**Tmem238 Transmembrane protein 238 in Mus musculus**

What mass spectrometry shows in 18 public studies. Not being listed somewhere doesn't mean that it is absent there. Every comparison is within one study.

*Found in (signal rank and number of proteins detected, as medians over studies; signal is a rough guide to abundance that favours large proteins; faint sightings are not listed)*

small intestine epithelium; rank 1800 of 4900 (1 study)
Paneth cells; rank 2200 of 4600 (1 study)
pancreas; rank 2900 of 7400 (2 studies, 2700 to 3100)
proximal colon; rank 2600 of 5900 (1 study)
intestinal epithelial cells; rank 3000 of 7300 (1 study)
ileum; rank 2800 of 6100 (1 study)
Paneth cells (Mus musculus with Salmonella enterica); rank 2400 of 4600 (1 study)
distal colon; rank 2800 of 6000 (1 study)
colon; rank 4100 of 9400 (2 studies, 2900 to 5300)
colon (Mus musculus with Citrobacter rodentium); rank 3000 of 4700 (1 study)
liver; rank 4400 of 7900 (4 studies, 3800 to 4900)
colon epithelium (Mus musculus with Citrobacter rodentium); rank 4200 of 6300 (1 study)
brown adipose tissue; rank 5400 of 7900 (1 study)

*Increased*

mouse embryonic fibroblasts and early iPSC colonies during reprogramming with Yamanaka factors; CYLD-deficient vs wild-type, day 4 of reprogramming: 1.7x (n=3)
Lin-negative leukemia stem cells sorted from spleens of leukemic mice; Slc6a6 (TauT) knockout vs wild type: 1.6x (n=5)

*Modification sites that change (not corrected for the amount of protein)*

S130 phosphorylation (A9JSM3): ULK1/ULK2 double knockout mouse embryonic fibroblasts; HBSS starvation (1 h) vs fed DMEM, in ULK1-re-expressing cells: 6.8x lower (n=5)